**Rattus norvegicus Tm9sf3 (Transmembrane 9 superfamily member)**

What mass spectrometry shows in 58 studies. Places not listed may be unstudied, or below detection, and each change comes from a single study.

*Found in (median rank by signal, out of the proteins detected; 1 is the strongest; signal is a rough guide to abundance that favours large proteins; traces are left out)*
- submandibular gland  no. 130 of 4700 (1 study)
- biotube graft  no. 210 of 1600 (1 study)
- INS-1E cells  no. 610 of 10000 (1 study)
- bone marrow mesenchymal stromal cells  no. 650 of 7300 (1 study)
- R28 cells  no. 550 of 4200 (1 study)
- RCS cells  no. 650 of 3400 (1 study)
- blood  no. 420 of 1400 (1 study)
- cardiac fibroblasts  no. 670 of 2800 (1 study)
- astrocytes  no. 800 of 3700 (1 study)
- cardiomyocytes  no. 930 of 4200 (2 studies, 870 to 990)
- atrial cardiomyocytes  no. 990 of 4400 (1 study)
- neurointermediate lobe of pituitary  no. 1400 of 7400 (2 studies, 1200 to 1600)
- cortical neurons  no. 970 of 3300 (2 studies, 640 to 1300)
- glomerulus  no. 1300 of 6200 (1 study)
- kidney tubules  no. 1300 of 5900 (1 study)
- prostate  no. 1100 of 3900 (1 study)
- cultured neuronal cells  no. 1500 of 6300 (1 study)
- spermatids  no. 1200 of 4200 (1 study)
- liver microtissues  no. 560 of 880 (1 study)
- primitive heart tube  no. 1600 of 7100 (1 study)
- colon  no. 820 of 1800 (1 study)
- oligodendrocyte precursor cells  no. 1200 of 3400 (1 study)
- PC12 cells  no. 1200 of 3600 (1 study)
- thymus  no. 1200 of 3800 (1 study)
- spermatocytes  no. 1300 of 4300 (1 study)
- primary hepatocytes  no. 1000 of 2200 (1 study)
- Sertoli cells  no. 1500 of 4400 (1 study)
- heart primordium  no. 1900 of 7200 (1 study)
- NR8383 cells  no. 1800 of 6000 (1 study)
- kidney  no. 2000 of 6200 (4 studies, 1600 to 3200)
- lung  no. 2200 of 7600 (2 studies, 1500 to 3000)
- left atrium  no. 2100 of 5600 (1 study)
- cardiomyocyte-neuron co-culture  no. 1400 of 2500 (1 study)
- liver  no. 1800 of 3700 (7 studies, 1100 to 2300)
- right atrium  no. 2300 of 5700 (1 study)
- INS-1 cells  no. 2200 of 5000 (1 study)
- hippocampus  no. 2700 of 6800 (4 studies, 2400 to 3300)
- brain  no. 2700 of 6100 (2 studies, 2500 to 2900)
- spinal cord  no. 2900 of 6700 (2 studies, 1100 to 4600)
- frontal cortex  no. 2900 of 6700 (1 study)
- left ventricle  no. 2800 of 5400 (1 study)
- testis  no. 2600 of 4400 (2 studies, 1500 to 3700)
- heart  no. 3000 of 5500 (4 studies, 2600 to 3400)
- heart left ventricle  no. 2300 of 3400 (1 study)
- medial amygdala  no. 2800 of 4500 (1 study)
- trigeminal ganglion  no. 3000 of 4800 (1 study)
- right ventricle  no. 3100 of 5300 (1 study)

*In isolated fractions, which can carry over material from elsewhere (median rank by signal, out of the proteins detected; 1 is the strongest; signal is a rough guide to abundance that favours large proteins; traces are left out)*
- L6 myoblasts, membranes  no. 130 of 6200 (1 study)
- INS-1E cells, membranes  no. 280 of 9300 (1 study)
- liver, microsomes  no. 540 of 5400 (1 study)
- INS-1E cells, nucleus  no. 1100 of 9300 (1 study)
- frontal cortex, synaptosomes  no. 1600 of 6700 (1 study)

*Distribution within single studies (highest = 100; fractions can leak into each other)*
- fractions of INS-1E cells: membranes 100, whole 41, nucleus 30, cytoplasm 1

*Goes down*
- membrane-enriched fraction of rat L6 myoblast cell line differentiated into myotubes; 3 days of differentiation vs undifferentiated myoblasts: 1.4x (n=3)
- membrane-enriched fraction of rat L6 myoblast cell line differentiated into myotubes; 7-day myotubes vs undifferentiated myoblasts: 2x (n=3)

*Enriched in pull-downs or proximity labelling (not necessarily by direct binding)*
- streptavidin pull-downs of pacSph-labelled sphingolipid-protein complexes from Sgpl1-knockout rat Ins1E cells; UV crosslinking vs no UV, after pacSph labelling: 5.7x (n=4, technical repeats)

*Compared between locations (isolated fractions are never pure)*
- Rattus norvegicus INS-1E cells; cytoplasm vs total lysate: 50x lower (n=3)
- Rattus norvegicus INS-1E cells; membrane fraction vs total lysate: 2x higher (n=3)
- heart tissue of rats; left atrium vs left ventricle: 1.9x higher (n=3)
- heart tissue of rats; right atrium vs right ventricle: 2.2x higher (n=3)